**Saccharomyces cerevisiae Phosphomevalonate kinase (ERG8)**

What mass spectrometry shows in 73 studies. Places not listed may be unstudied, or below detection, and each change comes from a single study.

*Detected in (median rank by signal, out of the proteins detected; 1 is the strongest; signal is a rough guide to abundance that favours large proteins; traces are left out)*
* cultured cells — rank 1100 of 3200 (71 studies, middle half 840 to 1400)
* meiotic cells — rank 1500 of 2600 (1 study)

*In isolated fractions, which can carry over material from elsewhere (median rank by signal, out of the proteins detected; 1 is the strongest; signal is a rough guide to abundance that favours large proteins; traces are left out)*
* cultured cells, cytosol — rank 320 of 2600 (1 study)
* cultured cells, soluble fraction — rank 700 of 2700 (2 studies, 650 to 760)

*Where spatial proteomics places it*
* cytosol — yeast cells

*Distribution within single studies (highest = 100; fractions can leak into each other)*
* fractions of cultured cells: whole 100, ER membranes, Rtn1 immunoisolation 15, crude membranes 15, carbonate-washed membranes 13
* fractions of cultured cells: cytosol 100, 3,000 g pellet 19, 1,000 g pellet 18, 12,000 g pellet 17, down to 78,000 g pellet 3

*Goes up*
* soluble fraction of Saccharomyces cerevisiae cultures | 42 °C for 30 min then recovery at 25 °C vs 25 °C | 2.1-fold (n=3)
* Saccharomyces cerevisiae chemostat cultures at dilution rate 0.2 per hour | nitrogen limitation (C/N 30) vs carbon limitation | 2.1-fold (n=2)
* Saccharomyces cerevisiae chemostat cultures at dilution rate 0.2 per hour | nitrogen limitation (C/N 50) vs carbon limitation | 2.8-fold (n=2)
* Saccharomyces cerevisiae chemostat cultures at dilution rate 0.2 per hour | nitrogen limitation (C/N 115) vs carbon limitation | 2.7-fold (n=2)
* Saccharomyces cerevisiae cells | 42 °C for 60 min vs 25 °C, Hsf1-depleted Msn2/4-deleted cells | 3.3-fold (n=3)
* Saccharomyces cerevisiae cells | Hsf1 depletion with Msn2/Msn4 deletion vs wild type, at 37 °C for 60 min | 2.6-fold (n=3)
* Saccharomyces cerevisiae anchor-away strain cells | 42 °C for 30 min vs 25 °C, control strain | 2.4-fold (n=3)
* Saccharomyces cerevisiae anchor-away strain cells | 42 °C for 30 min vs 25 °C, Hsf1-depleted Msn2/4-deleted cells | 2.8-fold (n=3)

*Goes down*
* soluble fraction of Saccharomyces cerevisiae cultures | 46 °C for 30 min vs 25 °C | 4.4-fold (n=3)
* Saccharomyces cerevisiae cells | Hsf1 depletion with Msn2/Msn4 deletion vs wild type, at 42 °C for 60 min | 1.5-fold (n=3)
* whole cells of Saccharomyces cerevisiae strain BY4741 | oleate vs glucose as carbon source | 1.5-fold (n=4)